**Cupriavidus metallidurans rpsJ (Small ribosomal subunit protein uS10)**

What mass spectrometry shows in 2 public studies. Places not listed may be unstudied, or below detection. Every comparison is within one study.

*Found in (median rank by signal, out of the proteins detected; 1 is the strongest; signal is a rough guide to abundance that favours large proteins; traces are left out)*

• cultured cells | #410 of 1900 (2 studies, 200 to 630)

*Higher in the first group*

• Cupriavidus metallidurans CH34 cells in mineral water; copper ions (3 days) vs untreated: 2.4× (n=3)
• Cupriavidus metallidurans CH34 cells in mineral water; copper ions (4 days) vs untreated: 2.9× (n=3)